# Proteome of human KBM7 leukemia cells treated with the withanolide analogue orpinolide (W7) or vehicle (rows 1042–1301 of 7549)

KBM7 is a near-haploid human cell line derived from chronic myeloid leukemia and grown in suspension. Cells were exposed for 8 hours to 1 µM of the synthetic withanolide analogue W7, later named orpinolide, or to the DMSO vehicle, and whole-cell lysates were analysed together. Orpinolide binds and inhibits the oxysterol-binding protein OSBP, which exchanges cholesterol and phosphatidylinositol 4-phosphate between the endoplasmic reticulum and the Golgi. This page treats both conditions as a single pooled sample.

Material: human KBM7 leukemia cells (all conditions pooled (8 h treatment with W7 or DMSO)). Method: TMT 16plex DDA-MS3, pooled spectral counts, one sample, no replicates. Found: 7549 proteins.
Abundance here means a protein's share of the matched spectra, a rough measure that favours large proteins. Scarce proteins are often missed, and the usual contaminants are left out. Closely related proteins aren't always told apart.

gene	name	abundance (ppm)
XPOT	Exportin-T	230
UBE2N	Ubiquitin-conjugating enzyme E2 N	230
FKBP15	FK506-binding protein 15	230
TACC3	Transforming acidic coiled-coil-containing protein 3	230
ATF7IP	Activating transcription factor 7-interacting protein 1	230
EIF4H	Eukaryotic translation initiation factor 4H	230
AIMP1	Aminoacyl tRNA synthase complex-interacting multifunctional protein 1	230
CRKL	Crk-like protein	230
BZW1	eIF5-mimic protein 2	230
VCPIP1	Deubiquitinating protein VCPIP1	230
CTSD	Cathepsin D	230
ATP5PB	ATP synthase peripheral stalk subunit b, mitochondrial	230
PHB1	Prohibitin 1	230
BOP1	Ribosome biogenesis protein BOP1	230
H1-4	Histone H1.4	230
PABPC4	Polyadenylate-binding protein 4	230
PRKAR1A	cAMP-dependent protein kinase type I-alpha regulatory subunit	230
IDE	Insulin-degrading enzyme	230
BLMH	Bleomycin hydrolase	230
CHD8	Chromodomain-helicase-DNA-binding protein 8	230
PDHB	Pyruvate dehydrogenase E1 component subunit beta, mitochondrial	230
PLAA	Phospholipase A-2-activating protein	230
CORO1C	Coronin-1C	230
DNAJA2	DnaJ homolog subfamily A member 2	230
PSMA7	Proteasome subunit alpha type-7	230
BSG	Basigin	230
PSME4	Proteasome activator complex subunit 4	230
DLGAP5	Disks large-associated protein 5	230
ADNP	Activity-dependent neuroprotector homeobox protein	230
STAU2	Double-stranded RNA-binding protein Staufen homolog 2	230
ABCB7	Iron-sulfur clusters transporter ABCB7, mitochondrial	230
ASCC3	Activating signal cointegrator 1 complex subunit 3	230
GBP5	Guanylate-binding protein 5	230
ERCC6L	DNA excision repair protein ERCC-6-like	230
AGL	Glycogen debranching enzyme	230
CEP350	Centrosome-associated protein 350	230
SMG1	Serine/threonine-protein kinase SMG1	230
DNTTIP2	Deoxynucleotidyltransferase terminal-interacting protein 2	230
VRK1	Serine/threonine-protein kinase VRK1	230
TSR1	Pre-rRNA-processing protein TSR1 homolog	230
CUL5	Cullin-5	230
ZYX	Zyxin	230
HMMR	Hyaluronan mediated motility receptor	230
PRPF3	U4/U6 small nuclear ribonucleoprotein Prp3	230
RANBP3	Ran-binding protein 3	230
CYC1	Cytochrome c1, heme protein, mitochondrial	230
CNBP	CCHC-type zinc finger nucleic acid binding protein	230
UFL1	E3 UFM1-protein ligase 1	230
RB1	Retinoblastoma-associated protein	230
RRP1B	Ribosomal RNA processing protein 1 homolog B	230
PPP1R10	Serine/threonine-protein phosphatase 1 regulatory subunit 10	230
PPP4R3A	Serine/threonine-protein phosphatase 4 regulatory subunit 3A	230
RPL35A	Large ribosomal subunit protein eL33	230
PYGB	Glycogen phosphorylase, brain form	230
UTP14A	U3 small nucleolar RNA-associated protein 14 homolog A	230
PRKAR2A	cAMP-dependent protein kinase type II-alpha regulatory subunit	230
EIF5	Eukaryotic translation initiation factor 5	230
PPAT	Amidophosphoribosyltransferase	230
RBM4B	RNA-binding protein 4B	230
CDK12	Cyclin-dependent kinase 12	220
HMGN1	Non-histone chromosomal protein HMG-14	220
SEC61A1	Protein transport protein Sec61 subunit alpha isoform 1	220
PSMB4	Proteasome subunit beta type-4	220
ZMYND8	MYND-type zinc finger-containing chromatin reader ZMYND8	220
WAS	Actin nucleation-promoting factor WAS	220
CPSF2	Cleavage and polyadenylation specificity factor subunit 2	220
TWF2	Twinfilin-2	220
YTHDF3	YTH domain-containing family protein 3	220
TNPO3	Transportin-3	220
NMT1	Glycylpeptide N-tetradecanoyltransferase 1	220
VAPA	Vesicle-associated membrane protein-associated protein A	220
EIF3K	Eukaryotic translation initiation factor 3 subunit K	220
CNDP2	Cytosolic non-specific dipeptidase	220
RPL26	Large ribosomal subunit protein uL24	220
CPSF7	Cleavage and polyadenylation specificity factor subunit 7	220
DNAJC9	DnaJ homolog subfamily C member 9	220
TOPBP1	DNA topoisomerase 2-binding protein 1	220
HTT	Huntingtin	220
BZW2	eIF5-mimic protein 1	220
FUBP3	Far upstream element-binding protein 3	220
ADSS2	Adenylosuccinate synthetase isozyme 2	220
SUCLG2	Succinate--CoA ligase [GDP-forming] subunit beta, mitochondrial	220
H2AZ2	Histone H2A.V	220
GPD2	Glycerol-3-phosphate dehydrogenase, mitochondrial	220
PSME2	Proteasome activator complex subunit 2	220
CHD3	Chromodomain-helicase-DNA-binding protein 3	220
GIT1	ARF GTPase-activating protein GIT1	220
USP34	Ubiquitin carboxyl-terminal hydrolase 34	220
RPS28	Small ribosomal subunit protein eS28	220
CPOX	Oxygen-dependent coproporphyrinogen-III oxidase, mitochondrial	220
BCORL1	BCL-6 corepressor-like protein 1	220
STMN1	Stathmin	220
FIP1L1	Pre-mRNA 3'-end-processing factor FIP1	220
VBP1	Prefoldin subunit 3	220
MIA2	Melanoma inhibitory activity protein 2	220
RFC2	Replication factor C subunit 2	220
ZPR1	Zinc finger protein ZPR1	220
RPS20	Small ribosomal subunit protein uS10	220
ANXA7	Annexin A7	220
DHX16	Pre-mRNA-splicing factor ATP-dependent RNA helicase DHX16	220
SNRNP40	U5 small nuclear ribonucleoprotein 40 kDa protein	220
RPL18	Large ribosomal subunit protein eL18	220
WBP11	WW domain-binding protein 11	220
DHX29	ATP-dependent RNA helicase DHX29	220
PMPCA	Mitochondrial-processing peptidase subunit alpha	220
ZNF609	Zinc finger protein 609	220
NHERF1	Na(+)/H(+) exchange regulatory cofactor NHE-RF1	220
POR	NADPH--cytochrome P450 reductase	220
ARIH1	E3 ubiquitin-protein ligase ARIH1	220
SLC27A2	Long-chain fatty acid transport protein 2	220
AKAP12	A-kinase anchor protein 12	220
SETD2	Histone-lysine N-methyltransferase SETD2	220
TUBA4A	Tubulin alpha-4A chain	220
NUP210	Nuclear pore membrane glycoprotein 210	220
KIFC1	Kinesin-like protein KIFC1	220
EFL1	Elongation factor-like GTPase 1	220
HDAC2	Histone deacetylase 2	220
GLS	Glutaminase kidney isoform, mitochondrial	220
EPS15L1	Epidermal growth factor receptor substrate 15-like 1	210
ARHGAP25	Rho GTPase-activating protein 25	210
UBE4B	Ubiquitin conjugation factor E4 B	210
EIF3F	Eukaryotic translation initiation factor 3 subunit F	210
SFXN1	Sideroflexin-1	210
RAB11FIP1	Rab11 family-interacting protein 1	210
INCENP	Inner centromere protein	210
PTPN1	Tyrosine-protein phosphatase non-receptor type 1	210
TTLL12	Tubulin--tyrosine ligase-like protein 12	210
HMGB3	High mobility group protein B3	210
TACC1	Transforming acidic coiled-coil-containing protein 1	210
WNK1	Serine/threonine-protein kinase WNK1	210
TJP2	Tight junction protein 2	210
GSN	Gelsolin	210
PSPC1	Paraspeckle component 1	210
RAB2A	Ras-related protein Rab-2A	210
KIF1B	Kinesin-like protein KIF1B	210
EHMT1	Histone-lysine N-methyltransferase EHMT1	210
SOS1	Son of sevenless homolog 1	210
DDX10	Probable ATP-dependent RNA helicase DDX10	210
RBM28	RNA-binding protein 28	210
GPX1	Glutathione peroxidase 1	210
CBR1	Carbonyl reductase [NADPH] 1	210
GTF3C4	General transcription factor 3C polypeptide 4	210
CGN	Cingulin	210
EHMT2	Histone-lysine N-methyltransferase EHMT2	210
FMR1	Fragile X messenger ribonucleoprotein 1	210
PITRM1	Presequence protease, mitochondrial	210
ERO1A	ERO1-like protein alpha	210
SMARCA2	SWI/SNF-related matrix-associated actin-dependent regulator of chromatin subfamily A member 2	210
NSDHL	Sterol-4-alpha-carboxylate 3-dehydrogenase, decarboxylating	210
ANP32B	Acidic leucine-rich nuclear phosphoprotein 32 family member B	210
SPCS2	Signal peptidase complex subunit 2	210
AKAP8	A-kinase anchor protein 8	210
APOBR	Apolipoprotein B receptor	210
PRKCD	Protein kinase C delta type	210
PRDX4	Peroxiredoxin-4	210
RTF1	RNA polymerase-associated protein RTF1 homolog	210
DPF2	Zinc finger protein ubi-d4	210
DOCK7	Dedicator of cytokinesis protein 7	210
IDH1	Isocitrate dehydrogenase [NADP] cytoplasmic	210
SNX1	Sorting nexin-1	210
TONSL	Tonsoku-like protein	210
XRN1	5'-3' exoribonuclease 1	210
HERC2	E3 ubiquitin-protein ligase HERC2	210
DIAPH2	Protein diaphanous homolog 2	210
CSTF3	Cleavage stimulation factor subunit 3	210
UPF2	Regulator of nonsense transcripts 2	210
AIP	AH receptor-interacting protein	210
RCN2	Reticulocalbin-2	210
UCHL5	Ubiquitin carboxyl-terminal hydrolase isozyme L5	210
TCF20	Transcription factor 20	210
WDR11	WD repeat-containing protein 11	210
RNPEP	Aminopeptidase B	210
BLM	RecQ-like DNA helicase BLM	210
UBE4A	Ubiquitin conjugation factor E4 A	210
CWF19L2	CWF19-like protein 2	210
RCSD1	CapZ-interacting protein	210
CHERP	Calcium homeostasis endoplasmic reticulum protein	210
BASP1	Brain acid soluble protein 1	210
WAPL	Wings apart-like protein homolog	210
EIF3J	Eukaryotic translation initiation factor 3 subunit J	210
STRBP	Spermatid perinuclear RNA-binding protein	210
NAPA	Alpha-soluble NSF attachment protein	210
HAT1	Histone acetyltransferase type B catalytic subunit	210
RAB10	Ras-related protein Rab-10	210
GTF2F1	General transcription factor IIF subunit 1	200
NUCKS1	Nuclear ubiquitous casein and cyclin-dependent kinase substrate 1	200
AASDHPPT	L-aminoadipate-semialdehyde dehydrogenase-phosphopantetheinyl transferase	200
ATXN10	Ataxin-10	200
STOML2	Stomatin-like protein 2, mitochondrial	200
RNF40	E3 ubiquitin-protein ligase BRE1B	200
PRMT5	Protein arginine N-methyltransferase 5	200
ATP2B1	Plasma membrane calcium-transporting ATPase 1	200
ARFGEF2	Brefeldin A-inhibited guanine nucleotide-exchange protein 2	200
TPD52L2	Tumor protein D54	200
RPL28	Large ribosomal subunit protein eL28	200
LYPLA1	Acyl-protein thioesterase 1	200
STAT3	Signal transducer and activator of transcription 3	200
CDKN2AIP	CDKN2A-interacting protein	200
ZC3H14	Zinc finger CCCH domain-containing protein 14	200
NCKAP1L	Nck-associated protein 1-like	200
RASAL3	RAS protein activator like-3	200
SMU1	WD40 repeat-containing protein SMU1	200
MLEC	Malectin	200
ARID2	AT-rich interactive domain-containing protein 2	200
ADA	Adenosine deaminase	200
ACADM	Medium-chain specific acyl-CoA dehydrogenase, mitochondrial	200
ATP6V1C1	V-type proton ATPase subunit C 1	200
SYAP1	Synapse-associated protein 1	200
NIT2	Omega-amidase NIT2	200
NOC2L	Nucleolar complex protein 2 homolog	200
IPO4	Importin-4	200
FRYL	Protein furry homolog-like	200
PRPF4	U4/U6 small nuclear ribonucleoprotein Prp4	200
CWC22	Pre-mRNA-splicing factor CWC22 homolog	200
SERPINB1	Leukocyte elastase inhibitor	200
DHX36	ATP-dependent DNA/RNA helicase DHX36	200
GTF3C3	General transcription factor 3C polypeptide 3	200
ABCF2	ATP-binding cassette sub-family F member 2	200
CLPB	Mitochondrial disaggregase	200
PRP4K	Serine/threonine-protein kinase PRP4 homolog	200
MCMBP	Mini-chromosome maintenance complex-binding protein	200
AP2B1	AP-2 complex subunit beta	200
CAPN2	Calpain-2 catalytic subunit	200
ACTL6A	Actin-like protein 6A	200
CNTRL	Centriolin	200
TBCA	Tubulin-specific chaperone A	200
ADSL	Adenylosuccinate lyase	200
TRMT10C	tRNA methyltransferase 10 homolog C	200
SMARCD2	SWI/SNF-related matrix-associated actin-dependent regulator of chromatin subfamily D member 2	200
NAPRT	Nicotinate phosphoribosyltransferase	200
TMEM214	Transmembrane protein 214	200
SACS	Sacsin	200
KDM5C	Lysine-specific demethylase 5C	200
RCN1	Reticulocalbin-1	200
GBF1	Golgi-specific brefeldin A-resistance guanine nucleotide exchange factor 1	200
ATP13A1	Endoplasmic reticulum transmembrane helix translocase	200
TMED10	Transmembrane emp24 domain-containing protein 10	200
PPIH	Peptidyl-prolyl cis-trans isomerase H	200
FXR2	RNA-binding protein FXR2	200
LIMA1	LIM domain and actin-binding protein 1	200
SETX	Probable helicase senataxin	200
RAP1GDS1	Rap1 GTPase-GDP dissociation stimulator 1	200
ZNF326	DBIRD complex subunit ZNF326	200
POLDIP3	Polymerase delta-interacting protein 3	200
CAB39	Calcium-binding protein 39	200
GBP4	Guanylate-binding protein 4	200
CSTF2	Cleavage stimulation factor subunit 2	200
ACOT7	Cytosolic acyl coenzyme A thioester hydrolase	200
PBDC1	Protein PBDC1	200
RFC4	Replication factor C subunit 4	200
MTCL2	Microtubule cross-linking factor 2	200
GPS1	COP9 signalosome complex subunit 1	200
CLNS1A	Methylosome subunit pICln	200
IPO9	Importin-9	200
DDX39B	Spliceosome RNA helicase DDX39B	200
KHDRBS1	KH domain-containing, RNA-binding, signal transduction-associated protein 1	200
GGH	Gamma-glutamyl hydrolase	200
XPO4	Exportin-4	200
CUL1	Cullin-1	200
ESF1	ESF1 homolog	200